# Drosophila melanogaster Dmel\CG8586 (Phenoloxidase-activating factor 2)

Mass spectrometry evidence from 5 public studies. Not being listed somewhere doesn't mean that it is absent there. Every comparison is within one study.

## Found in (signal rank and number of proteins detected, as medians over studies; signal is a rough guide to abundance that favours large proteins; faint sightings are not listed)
  prepupa	no. 1600 of 6900 (1 study)
  head	no. 1900 of 5100 (2 studies, 1800 to 1900)
  larva	no. 2700 of 5100 (2 studies, 2000 to 3400)

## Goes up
  salm knockdown vs wild type [indirect flight muscles of adult Drosophila melanogaster]: 3.2× (n=2)

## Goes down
  POLγ exonuclease-deficient mtDNA mutator vs tamas wild-type control [fat body of third instar Drosophila melanogaster larvae]: 7.4× (n=4)
  heterozygous dilp1 mutation vs mtDNA mutator alone [whole third instar Drosophila melanogaster larvae]: 1.6× (n=4)
  Lsp2 knockdown vs control [Drosophila melanogaster prepupae]: 2× (n=6)

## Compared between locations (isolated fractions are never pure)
  jump muscle vs flight muscle [Drosophila melanogaster]: 1.9× higher (n=2)